**Orm1 (Alpha-1-acid glycoprotein) in Rattus norvegicus**

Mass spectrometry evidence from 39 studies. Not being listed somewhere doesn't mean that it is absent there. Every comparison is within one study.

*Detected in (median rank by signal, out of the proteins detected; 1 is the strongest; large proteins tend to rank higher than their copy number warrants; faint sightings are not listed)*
  cerebrospinal fluid; rank 60 of 480 (1 study)
  urine; rank 270 of 1900 (1 study)
  blood plasma; rank 100 of 230 (3 studies, 60 to 160)
  bronchoalveolar lavage fluid; rank 330 of 1100 (1 study)
  left atrium; rank 1000 of 5600 (1 study)
  right atrium; rank 1100 of 5700 (1 study)
  primary hepatocytes; rank 780 of 2200 (1 study)
  right ventricle; rank 1300 of 5300 (1 study)
  lung; rank 1500 of 7600 (2 studies, 1400 to 1700)
  left ventricle; rank 1500 of 5400 (1 study)
  kidney; rank 1500 of 5300 (2 studies, 1200 to 1900)
  submandibular gland; rank 1500 of 4700 (1 study)
  liver; rank 1300 of 3100 (8 studies, middle half 830 to 1700)
  heart; rank 1700 of 4400 (7 studies, 130 to 3100)
  heart left ventricle; rank 1600 of 3600 (2 studies, 1000 to 2100)
  spinal cord; rank 1800 of 4600 (2 studies, 840 to 2700)
  neurointermediate lobe of pituitary; rank 2500 of 7400 (2 studies, 1900 to 3200)
  brain; rank 1900 of 3900 (1 study)
  testis; rank 2000 of 4200 (2 studies, 960 to 3100)
  kidney tubules; rank 2500 of 5900 (1 study)
  trigeminal ganglion; rank 3100 of 4800 (1 study)
  glomerulus; rank 3900 of 6200 (1 study)
  frontal cortex; rank 4500 of 6700 (1 study)

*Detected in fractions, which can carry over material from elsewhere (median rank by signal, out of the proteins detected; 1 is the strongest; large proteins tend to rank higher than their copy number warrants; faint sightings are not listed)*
  primary hepatocytes, culture medium; rank 7 of 720 (1 study)
  liver, microsomes; rank 540 of 5400 (1 study)

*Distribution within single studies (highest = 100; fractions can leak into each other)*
  lung 100, testis 35, kidney 23

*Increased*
  myocardial infarction vs sham operation, 15 days after operation [heart tissue of rats]: quantified only in MI day 15 (n=3)
  15 days vs day of myocardial infarction, untreated [heart tissue of rats]: quantified only in MI day 15 (n=3)
  4 h after 13.5 min ischemia-reperfusion vs early time point, without preconditioning [left ventricular myocardium of adult male Sprague-Dawley rats]: 2.6x (n=8)
  3 h after oleic acid vs before treatment [lung tissue of rats]: 4.8x (n=3)
  6 h after oleic acid vs before treatment [lung tissue of rats]: 3x (n=3)
  24 h after oleic acid vs before treatment [lung tissue of rats]: 2.3x (n=3)
  cryoapplication spinal cord injury site vs intact (15 h) [spinal cord of adult Sprague-Dawley rats]: 18x (n=2)

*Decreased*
  pregnancy (day 18 of gestation) vs non-pregnant [liver of adult female Wistar rats]: 2.3x (n=7)
  collagenase (24 h) vs untreated [precision-cut liver slices from adult Wistar rats cultured ex vivo]: 1.6x (n=3)
  collagenase plus benzonase (24 h) vs untreated [precision-cut liver slices from adult Wistar rats cultured ex vivo]: 1.9x (n=3)
  2 µM tebufenpyrad (24 h) vs DMSO solvent control [primary rat hepatocytes in culture]: 1.7x (n=3)

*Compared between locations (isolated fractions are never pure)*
  defect callus with scaffold vs contralateral bone, diabetic rats, 21 days [femoral bone tissue of rats]: 1.7x higher (n=4)
  lung vs kidney [Rattus norvegicus]: 4.1x higher (n=4)
  testis vs liver, both fresh frozen [Rattus norvegicus]: 2x higher (n=4)